# Dmac1 – Distal membrane arm assembly component 1 in Rattus norvegicus

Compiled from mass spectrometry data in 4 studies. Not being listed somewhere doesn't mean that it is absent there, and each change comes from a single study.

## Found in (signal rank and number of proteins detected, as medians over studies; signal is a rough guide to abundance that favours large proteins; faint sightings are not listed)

- heart [no. 1900 of 5300 (2 studies, 1500 to 2200)]
- kidney [no. 4200 of 7600 (2 studies, 3600 to 4800)]
- INS-1E cells [no. 5500 of 10000 (1 study)]

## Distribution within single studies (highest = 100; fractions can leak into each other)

- fractions of INS-1E cells: membranes 100, nucleus 65, whole 32

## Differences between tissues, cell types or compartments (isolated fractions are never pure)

- membrane fraction vs total lysate [Rattus norvegicus INS-1E cells]: 2.5-fold higher (n=3)
- nucleus vs total lysate [Rattus norvegicus INS-1E cells]: 1.9-fold higher (n=3)